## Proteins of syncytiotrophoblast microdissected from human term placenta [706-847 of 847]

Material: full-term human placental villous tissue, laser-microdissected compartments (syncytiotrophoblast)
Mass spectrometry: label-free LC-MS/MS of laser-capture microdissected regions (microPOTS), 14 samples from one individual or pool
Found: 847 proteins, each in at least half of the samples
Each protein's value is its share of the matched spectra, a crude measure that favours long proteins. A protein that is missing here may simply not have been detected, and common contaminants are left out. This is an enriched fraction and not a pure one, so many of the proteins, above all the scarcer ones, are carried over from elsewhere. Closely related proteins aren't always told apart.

| rank | symbol | name | abundance (%) | found in | known location |
| --- | --- | --- | --- | --- | --- |
| 706 | OTUB1 | Ubiquitin thioesterase OTUB1 | 0.026 | 9/14 | cytoplasm |
| 707 | PYGL | Glycogen phosphorylase, liver form | 0.025 | 9/14 | cytoplasm and cytosol |
| 708 | EIF3E | Eukaryotic translation initiation factor 3 subunit E | 0.025 | 10/14 | cytoplasm and nucleus |
| 709 | IDH1 | Isocitrate dehydrogenase [NADP] cytoplasmic | 0.025 | 10/14 | cytoplasm and cytosol |
| 710 | PEG10 | Retrotransposon-derived protein PEG10 | 0.025 | 10/14 | extracellular vesicle membrane and cytoplasm |
| 711 | CLTB | Clathrin light chain B | 0.025 | 10/14 | cytoplasmic vesicle membrane and membrane |
| 712 | AP1G1 | AP-1 complex subunit gamma-1 | 0.025 | 10/14 | Golgi and cytoplasmic vesicle |
| 713 | TOP1 | DNA topoisomerase 1 | 0.025 | 10/14 | nucleus and nucleolus |
| 714 | KPNA4 | Importin subunit alpha-3 | 0.025 | 10/14 | cytoplasm and nucleus |
| 715 | H2BC11/H2BC17/H2BC3/… | Histone H2B type 1-J | 0.025 | 9/14 | nucleus and chromosome |
| 716 | PSME1 | Proteasome activator complex subunit 1 | 0.025 | 10/14 |  |
| 717 | SFXN3 | Sideroflexin-3 | 0.024 | 9/14 | mitochondrion |
| 718 | ERP44 | Endoplasmic reticulum resident protein 44 | 0.024 | 9/14 | endoplasmic reticulum |
| 719 | ITGA5 | Integrin alpha-5 | 0.024 | 9/14 | cell membrane and cell junction |
| 720 | UQCRFS1P1/UQCRFS1 | Putative cytochrome b-c1 complex subunit Rieske-like protein 1 | 0.024 | 8/14 | membrane |
| 721 | CAPZA2 | F-actin-capping protein subunit alpha-2 | 0.024 | 10/14 |  |
| 722 | XPO7 | Exportin-7 | 0.024 | 9/14 | cytoplasm and nucleus |
| 723 | BAX | Apoptosis regulator BAX | 0.024 | 10/14 | mitochondrion and cytoplasm |
| 724 | PLTP | Phospholipid transfer protein | 0.024 | 10/14 | secreted and nucleus |
| 725 | PDLIM5 | PDZ and LIM domain protein 5 | 0.024 | 10/14 | postsynaptic density and presynapse |
| 726 | EIF2S2 | Eukaryotic translation initiation factor 2 subunit 2 | 0.023 | 10/14 | cytoplasm and cytosol |
| 727 | TOR1AIP1 | Torsin-1A-interacting protein 1 | 0.023 | 9/14 | nucleus |
| 728 | PARK7 | Parkinson disease protein 7 | 0.023 | 8/14 | cell membrane and cytoplasm |
| 729 | PSMD8 | 26S proteasome non-ATPase regulatory subunit 8 | 0.023 | 9/14 |  |
| 730 | GLRX | Glutaredoxin-1 | 0.023 | 9/14 | cytoplasm |
| 731 | RUVBL2 | RuvB-like 2 | 0.023 | 9/14 | nucleus and nucleoplasm |
| 732 | SCIN | Scinderin | 0.023 | 9/14 | cytoplasm and cytoskeleton |
| 733 | TXN | Thioredoxin | 0.022 | 9/14 | nucleus and cytoplasm |
| 734 | CCT7 | T-complex protein 1 subunit eta | 0.022 | 9/14 | cytoplasm |
| 735 | TACC2 | Transforming acidic coiled-coil-containing protein 2 | 0.022 | 8/14 | cytoplasm and nucleus |
| 736 | DBNL | Drebrin-like protein | 0.022 | 7/14 | cytoplasm and cytoskeleton |
| 737 | MCAM | Cell surface glycoprotein MUC18 | 0.022 | 9/14 | membrane |
| 738 | DSTN | Destrin | 0.022 | 9/14 |  |
| 739 | EIF3D | Eukaryotic translation initiation factor 3 subunit D | 0.022 | 9/14 | cytoplasm |
| 740 | ERO1A | ERO1-like protein alpha | 0.022 | 9/14 | endoplasmic reticulum and Golgi |
| 741 | PMPCB | Mitochondrial-processing peptidase subunit beta | 0.022 | 9/14 | mitochondrion |
| 742 | CCT5 | T-complex protein 1 subunit epsilon | 0.022 | 9/14 | cytoplasm and cytoskeleton |
| 743 | CTBP1 | C-terminal-binding protein 1 | 0.022 | 9/14 | cytoplasm and nucleus |
| 744 | RPS28 | Small ribosomal subunit protein eS28 | 0.022 | 9/14 | cytoplasm and cytosol |
| 745 | PEBP1 | Phosphatidylethanolamine-binding protein 1 | 0.022 | 9/14 | cytoplasm |
| 746 | RPS5 | Small ribosomal subunit protein uS7 | 0.021 | 9/14 | cytoplasm and nucleus |
| 747 | UQCRC2 | Cytochrome b-c1 complex subunit 2, mitochondrial | 0.021 | 9/14 | mitochondrion |
| 748 | DCTN1 | Dynactin subunit 1 | 0.021 | 9/14 | cytoplasm and cytoskeleton |
| 749 | SART3 | Spliceosome associated factor 3, U4/U6 recycling protein | 0.021 | 9/14 | nucleus and nucleoplasm |
| 750 | KDSR | 3-ketodihydrosphingosine reductase | 0.021 | 9/14 | endoplasmic reticulum |
| 751 | RANBP2 | E3 SUMO-protein ligase RanBP2 | 0.021 | 9/14 | nucleus and nuclear pore complex |
| 752 | USP9X | Ubiquitin carboxyl-terminal hydrolase 9X | 0.021 | 9/14 | cytoplasm and cytosol |
| 753 | SEC11A | Signal peptidase complex catalytic subunit SEC11A | 0.021 | 9/14 | endoplasmic reticulum |
| 754 | COL5A1 | Collagen alpha-1(V) chain | 0.021 | 9/14 | secreted and extracellular space |
| 755 | PRDX4 | Peroxiredoxin-4 | 0.02 | 9/14 | cytoplasm and endoplasmic reticulum |
| 756 | UGDH | UDP-glucose 6-dehydrogenase | 0.02 | 9/14 |  |
| 757 | LTF | Lactotransferrin | 0.02 | 9/14 | secreted and cytoplasmic granule |
| 758 | PSMD6 | 26S proteasome non-ATPase regulatory subunit 6 | 0.02 | 9/14 |  |
| 759 | CORO1B | Coronin-1B | 0.02 | 8/14 | cytoplasm and cytoskeleton |
| 760 | B4GALT1 | Beta-1,4-galactosyltransferase 1 | 0.02 | 9/14 | Golgi and cell membrane |
| 761 | TIMMDC1 | Complex I assembly factor TIMMDC1, mitochondrial | 0.02 | 9/14 | mitochondrion |
| 762 | BANF1 | Barrier-to-autointegration factor | 0.02 | 9/14 | nucleus and chromosome |
| 763 | EFEMP1 | EGF-containing fibulin-like extracellular matrix protein 1 | 0.019 | 9/14 | secreted and extracellular space |
| 764 | OSTF1 | Osteoclast-stimulating factor 1 | 0.019 | 9/14 | cytoplasm |
| 765 | HSD17B2 | 17-beta-hydroxysteroid dehydrogenase type 2 | 0.019 | 8/14 | endoplasmic reticulum |
| 766 | PSMB4 | Proteasome subunit beta type-4 | 0.019 | 9/14 | cytoplasm and nucleus |
| 767 | IPO7 | Importin-7 | 0.019 | 8/14 | cytoplasm and nucleus |
| 768 | DDX19A/DDX19B | ATP-dependent RNA helicase DDX19A | 0.019 | 7/14 | cytoplasm and nucleus |
| 769 | SEPTIN9 | Septin-9 | 0.019 | 8/14 | cytoplasm and cytoskeleton |
| 770 | PEA15 | Astrocytic phosphoprotein PEA-15 | 0.019 | 9/14 | cytoplasm |
| 771 | DPYSL2 | Dihydropyrimidinase-related protein 2 | 0.019 | 9/14 | cytoplasm and cytosol |
| 772 | GAA | Lysosomal alpha-glucosidase | 0.019 | 8/14 | lysosome |
| 773 | PRPF8 | Pre-mRNA-processing-splicing factor 8 | 0.019 | 7/14 | nucleus |
| 774 | ALDH9A1 | 4-trimethylaminobutyraldehyde dehydrogenase | 0.019 | 8/14 | cytoplasm and cytosol |
| 775 | RPL26/RPL26L1 | Large ribosomal subunit protein uL24 | 0.019 | 8/14 | cytoplasm |
| 776 | RPL22 | Large ribosomal subunit protein eL22 | 0.019 | 8/14 | cytoplasm |
| 777 | ACTBL2 | Beta-actin-like protein 2 | 0.019 | 7/14 | cytoplasm and cytoskeleton |
| 778 | QARS1 | Glutamine--tRNA ligase | 0.019 | 8/14 | cytoplasm and cytosol |
| 779 | PDIA5 | Protein disulfide-isomerase A5 | 0.018 | 8/14 | endoplasmic reticulum |
| 780 | SRP14 | Signal recognition particle 14 kDa protein | 0.018 | 8/14 | cytoplasm |
| 781 | PRKAR1A | cAMP-dependent protein kinase type I-alpha regulatory subunit | 0.018 | 8/14 | cell membrane |
| 782 | PGD | 6-phosphogluconate dehydrogenase, decarboxylating | 0.018 | 8/14 | cytoplasm |
| 783 | NUP54 | Nucleoporin p54 | 0.018 | 8/14 | nucleus and nuclear pore complex |
| 784 | SLC44A2 | Choline transporter-like protein 2 | 0.018 | 8/14 | cell membrane and mitochondrion |
| 785 | ARPC3 | Actin-related protein 2/3 complex subunit 3 | 0.018 | 8/14 | cytoplasm and cytoskeleton |
| 786 | ARPC1B | Actin-related protein 2/3 complex subunit 1B | 0.018 | 8/14 | cytoplasm and cytoskeleton |
| 787 | APRT | Adenine phosphoribosyltransferase | 0.018 | 8/14 | cytoplasm |
| 788 | RPS15 | Small ribosomal subunit protein uS19 | 0.018 | 8/14 | cytoplasm |
| 789 | SNRPD1 | Small nuclear ribonucleoprotein Sm D1 | 0.018 | 8/14 | cytoplasm and cytosol |
| 790 | WFS1 | Wolframin | 0.018 | 8/14 | endoplasmic reticulum and cytoplasmic vesicle |
| 791 | NARS1 | Asparagine--tRNA ligase, cytoplasmic | 0.018 | 8/14 | cytoplasm |
| 792 | SERPINC1 | Antithrombin-III | 0.018 | 8/14 | secreted and extracellular space |
| 793 | SWAP70 | Switch-associated protein 70 | 0.018 | 8/14 | cytoplasm and cell membrane |
| 794 | USP5 | Ubiquitin carboxyl-terminal hydrolase 5 | 0.018 | 8/14 | cytoplasm and stress granule |
| 795 | AP3B1 | AP-3 complex subunit beta-1 | 0.018 | 8/14 | cytoplasmic vesicle and clathrin-coated vesicle membrane |
| 796 | ALYREF | THO complex subunit 4 | 0.017 | 8/14 | nucleus and cytoplasm |
| 797 | PBXIP1 | Pre-B-cell leukemia transcription factor-interacting protein 1 | 0.017 | 8/14 | cytoplasm and cytoskeleton |
| 798 | HLA-A | HLA class I histocompatibility antigen, A alpha chain | 0.017 | 8/14 | cell membrane and endoplasmic reticulum |
| 799 | STAT5A/STAT5B | Signal transducer and activator of transcription 5A | 0.017 | 8/14 | cytoplasm and nucleus |
| 800 | COPZ1 | Coatomer subunit zeta-1 | 0.017 | 8/14 | cytoplasm and Golgi |
| 801 | PRMT1 | Protein arginine N-methyltransferase 1 | 0.017 | 8/14 | nucleus and nucleoplasm |
| 802 | GOLGB1 | Golgin subfamily B member 1 | 0.017 | 8/14 | Golgi |
| 803 | PSMA1 | Proteasome subunit alpha type-1 | 0.017 | 7/14 | cytoplasm and nucleus |
| 804 | RPL10/RPL10L | Large ribosomal subunit protein uL16 | 0.017 | 8/14 | cytoplasm |
| 805 | NAPA | Alpha-soluble NSF attachment protein | 0.017 | 8/14 | cell membrane |
| 806 | GOLT1B | Vesicle transport protein GOT1B | 0.016 | 8/14 | Golgi |
| 807 | APOA2 | Apolipoprotein A-II | 0.016 | 8/14 | secreted |
| 808 | TPD52L2 | Tumor protein D54 | 0.016 | 8/14 |  |
| 809 | FUS/TAF15 | RNA-binding protein FUS | 0.016 | 8/14 | nucleus |
| 810 | ARF6 | ADP-ribosylation factor 6 | 0.016 | 7/14 | cytoplasm and cytosol |
| 811 | SNX6 | Sorting nexin-6 | 0.016 | 8/14 | early endosome and early endosome membrane |
| 812 | APEH | Acylamino-acid-releasing enzyme | 0.016 | 7/14 | cytoplasm |
| 813 | ATP6V1E1 | V-type proton ATPase subunit E 1 | 0.016 | 8/14 | apical cell membrane and cytoplasmic vesicle |
| 814 | CPT2 | Carnitine O-palmitoyltransferase 2, mitochondrial | 0.016 | 8/14 | mitochondrion |
| 815 | PPP1CB | Serine/threonine-protein phosphatase PP1-beta catalytic subunit | 0.016 | 7/14 | cytoplasm and nucleus |
| 816 | EPS8L2 | Epidermal growth factor receptor kinase substrate 8-like protein 2 | 0.015 | 7/14 | cytoplasm and cell projection |
| 817 | AHCY | Adenosylhomocysteinase | 0.015 | 7/14 | cytoplasm and melanosome |
| 818 | ACIN1 | Apoptotic chromatin condensation inducer in the nucleus | 0.015 | 8/14 | nucleus and nucleoplasm |
| 819 | FERMT2 | Fermitin family homolog 2 | 0.015 | 7/14 | cytoplasm and cell cortex |
| 820 | ACTA1 | Actin, alpha skeletal muscle | 0.015 | 7/14 | cytoplasm and cytoskeleton |
| 821 | CYFIP1 | Cytoplasmic FMR1-interacting protein 1 | 0.015 | 7/14 | cytoplasm and perinuclear region |
| 822 | ATP6V1A | V-type proton ATPase catalytic subunit A | 0.015 | 7/14 | cytoplasm and cytosol |
| 823 | SACM1L | Phosphatidylinositol-3-phosphatase SAC1 | 0.015 | 7/14 | endoplasmic reticulum and Golgi |
| 824 | RPL27A | Large ribosomal subunit protein uL15 | 0.014 | 7/14 | cytoplasm |
| 825 | PML | Protein PML | 0.014 | 7/14 | nucleus and nucleoplasm |
| 826 | BUB3 | Mitotic checkpoint protein BUB3 | 0.014 | 7/14 | nucleus and chromosome |
| 827 | RAB4A/RAB4B | Ras-related protein Rab-4A | 0.014 | 7/14 | membrane and cytoplasm |
| 828 | CAST | Calpastatin | 0.014 | 7/14 |  |
| 829 | ATP5F1C | ATP synthase F(1) complex subunit gamma, mitochondrial | 0.014 | 7/14 | mitochondrion |
| 830 | H1-5 | Histone H1.5 | 0.014 | 7/14 | nucleus and chromosome |
| 831 | ERAP1 | Endoplasmic reticulum aminopeptidase 1 | 0.014 | 7/14 | endoplasmic reticulum |
| 832 | BPGM | Bisphosphoglycerate mutase | 0.014 | 7/14 |  |
| 833 | EIF2S3 | Eukaryotic translation initiation factor 2 subunit 3 | 0.014 | 7/14 | cytoplasm and cytosol |
| 834 | RPL23 | Large ribosomal subunit protein uL14 | 0.013 | 7/14 | cytoplasm |
| 835 | TPI1 | Triosephosphate isomerase | 0.013 | 7/14 | cytoplasm |
| 836 | VPS26A | Vacuolar protein sorting-associated protein 26A | 0.013 | 7/14 | cytoplasm and endosome membrane |
| 837 | ATP5PD | ATP synthase peripheral stalk subunit d, mitochondrial | 0.013 | 7/14 | mitochondrion |
| 838 | H1-10 | Histone H1.10 | 0.013 | 7/14 | nucleus and chromosome |
| 839 | UBE2K | Ubiquitin-conjugating enzyme E2 K | 0.013 | 7/14 | cytoplasm |
| 840 | AFG3L2 | Mitochondrial inner membrane m-AAA protease component AFG3L2 | 0.013 | 7/14 | mitochondrion |
| 841 | CP | Ceruloplasmin | 0.013 | 7/14 | secreted |
| 842 | FARSB | Phenylalanine--tRNA ligase beta subunit | 0.013 | 7/14 | cytoplasm |
| 843 | ITGB1 | Integrin beta-1 | 0.013 | 7/14 | cell membrane and cell projection |
| 844 | G3BP2 | Ras GTPase-activating protein-binding protein 2 | 0.013 | 7/14 | cytoplasm and stress granule |
| 845 | SF1 | Splicing factor 1 | 0.013 | 7/14 | nucleus |
| 846 | PPP1R7 | Protein phosphatase 1 regulatory subunit 7 | 0.012 | 7/14 | nucleus |
| 847 | DLG1 | Disks large homolog 1 | 0.012 | 7/14 | cell membrane and basolateral cell membrane |